Title: LAMA2 (Laminin subunit alpha 2), Bos taurus [F1MMT2]

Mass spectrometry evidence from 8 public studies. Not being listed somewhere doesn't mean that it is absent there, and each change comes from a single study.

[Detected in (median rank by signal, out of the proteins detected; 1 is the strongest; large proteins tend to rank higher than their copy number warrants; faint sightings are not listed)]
- anterior pituitary [rank 130 of 3800 (1 study)]
- skeletal muscle [rank 170 of 940 (1 study)]
- longissimus thoracis muscle [rank 180 of 600 (1 study)]
- arcuate nucleus [rank 1000 of 4300 (1 study)]
- rumen epithelium [rank 1500 of 3000 (1 study)]
- submandibular gland [rank 1600 of 3100 (1 study)]
- testis [rank 1900 of 4400 (1 study)]

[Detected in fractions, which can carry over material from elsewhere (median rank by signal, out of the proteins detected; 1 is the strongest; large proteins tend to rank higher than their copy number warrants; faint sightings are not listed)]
- heart, mitochondria [rank 650 of 3500 (1 study)]